Rattus norvegicus S100a4 – Protein S100-A4

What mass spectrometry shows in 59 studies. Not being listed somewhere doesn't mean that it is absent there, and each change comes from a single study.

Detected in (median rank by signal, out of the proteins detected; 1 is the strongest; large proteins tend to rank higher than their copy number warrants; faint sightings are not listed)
C6 cells: #10 of 1100 (2 studies, 6 to 13)
cardiac fibroblasts: #22 of 2800 (1 study)
bone marrow mesenchymal stromal cells: #63 of 7300 (1 study)
atrial cardiomyocytes: #77 of 4400 (1 study)
spleen: #110 of 2600 (1 study)
lung: #190 of 5100 (3 studies, 79 to 570)
periodontal ligament: #120 of 600 (1 study)
PC12 cells: #320 of 3700 (2 studies, 80 to 570)
astrocytes: #290 of 2200 (2 studies, 7 to 580)
trigeminal ganglion: #530 of 4800 (1 study)
tendon: #140 of 220 (1 study)
left atrium: #820 of 5600 (1 study)
right atrium: #840 of 5700 (1 study)
cardiomyocytes: #750 of 4000 (3 studies, 42 to 1300)
right ventricle: #900 of 5300 (1 study)
cochlea: #570 of 2000 (1 study)
bronchoalveolar lavage fluid: #290 of 470 (1 study)
NR8383 cells: #1100 of 6000 (1 study)
left ventricle: #1100 of 5400 (1 study)
spinal cord: #1200 of 6200 (3 studies, 280 to 1600)
kidney: #1100 of 4000 (6 studies, 880 to 2900)
skeletal muscle: #920 of 2600 (2 studies, 800 to 1000)
plantaris muscle: #600 of 1100 (1 study)
prostate: #1200 of 3900 (1 study)
glomerulus: #1500 of 6200 (1 study)
heart: #1400 of 4400 (7 studies, 530 to 2800)
heart left ventricle: #1300 of 3600 (2 studies, 1200 to 1400)
muscle: #860 of 1400 (1 study)
cardiomyocyte-neuron co-culture: #1200 of 2500 (1 study)
heart ventricle: #1100 of 2100 (1 study)
biotube graft: #1000 of 1600 (1 study)
INS-1 832/13 cells: #1500 of 3200 (1 study)
testis: #1600 of 2900 (3 studies, 1500 to 1900)
kidney tubules: #2500 of 5900 (1 study)
thymus: #2000 of 3800 (1 study)
submandibular gland: #2500 of 4700 (1 study)
hippocampus: #3100 of 6800 (4 studies, 2400 to 4900)
liver: #2100 of 3100 (4 studies, 1400 to 2900)
cultured neuronal cells: #3000 of 6300 (1 study)
brain: #2500 of 3900 (3 studies, 1600 to 2800)
heart primordium: #3900 of 7200 (1 study)
medial prefrontal cortex: #3100 of 4500 (1 study)
neurointermediate lobe of pituitary: #4300 of 7000 (1 study)

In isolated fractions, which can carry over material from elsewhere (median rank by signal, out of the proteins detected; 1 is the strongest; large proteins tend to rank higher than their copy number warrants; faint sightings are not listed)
C6 cells, culture medium: #49 of 630 (1 study)

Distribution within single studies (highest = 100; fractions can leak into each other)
lung 100, spleen 72, heart 20, skeletal muscle 9, down to liver 2
lung 100, skeletal muscle 16, kidney 4, testis 2
tumor cell spheroids 100, angiotumoroids 45, microvascular fragment spheroids 9

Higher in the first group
angiotumoroids of primary rat breast tumor cells co-cultured with adipose-derived microvascular fragments in low-attachment culture vs spheroids of rat adipose-derived microvascular fragments grown in low-attachment culture | angiotumoroid (tumor cells plus microvascular fragments) vs microvascular fragment spheroid | 4.9x (n=4)
hippocampus of young (1.5-month-old) male rats | NHE6 knockout vs wild type | 8.6x (n=7)
hippocampus of 8.5-month-old male rats | NHE6 knockout vs wild type | 7.3x (n=7)
hippocampus of adult rats | pharmacoresistant epilepsy vs naive control | 3.4x (n=3)
membrane-enriched fraction of rat L6 myoblast cell line differentiated into myotubes | 3 days of differentiation vs undifferentiated myoblasts | 1.9x (n=3)
membrane-enriched fraction of rat L6 myoblast cell line differentiated into myotubes | 7-day myotubes vs undifferentiated myoblasts | 2.8x (n=3)
rat alveolar macrophage NR8383 cells | iE-DAP with CDX vs iE-DAP alone | 1.8x (n=4)

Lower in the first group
angiotumoroids of primary rat breast tumor cells co-cultured with adipose-derived microvascular fragments in low-attachment culture vs spheroids of primary rat breast tumor cells grown in low-attachment culture | angiotumoroid (tumor cells plus microvascular fragments) vs tumor cell spheroid | 2.2x (n=4)
neonatal rat ventricular myocytes in culture | Tbx18 transduction vs GFP transduction | 1.4x (n=5)

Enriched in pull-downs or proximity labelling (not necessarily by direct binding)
anti-AKAP2 immunoprecipitations from primary rat cardiac fibroblasts | AKAP2 immunoprecipitation vs control IgG | 12x (n=3)

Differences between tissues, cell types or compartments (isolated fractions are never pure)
femoral bone tissue of rats | defect callus with scaffold vs contralateral bone, non-diabetic rats, 21 days | 1.4x higher (n=4)
femoral bone tissue of rats | defect callus with scaffold vs contralateral bone, diabetic rats, 21 days | 1.7x higher (n=4)
Rattus norvegicus | kidney vs lung | 11x lower (n=8, technical repeats)
Rattus norvegicus | tubules vs glomeruli, after ex vivo perifusion | 2.2x lower (n=3)
Rattus norvegicus | liver vs brain | 2x lower (n=8, technical repeats)
Rattus norvegicus | lung vs kidney | 24x higher (n=4)
Rattus norvegicus | skeletal muscle vs liver, both fresh frozen | 4.3x higher (n=4)
Rattus norvegicus | leg muscle vs kidney | 4.4x higher (n=4)